Putative sugar phosphatase (PA14_13650), Pseudomonas aeruginosa

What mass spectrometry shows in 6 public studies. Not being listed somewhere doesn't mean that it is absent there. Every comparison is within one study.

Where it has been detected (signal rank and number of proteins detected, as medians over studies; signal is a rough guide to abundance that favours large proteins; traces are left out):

- pellicle biofilm; #1100 of 1800 (1 study)
- cultured cells; #1500 of 2600 (5 studies, 1300 to 2600)

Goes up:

- nutrient-replete growth vs 48 h nitrogen starvation — Pseudomonas aeruginosa UCBPP-PA14 cells in MOPS minimal medium — 2.1× (n=4)
- 6 h vs 1 h of growth — Pseudomonas aeruginosa PA14 liquid cultures — 2.3× (n=4)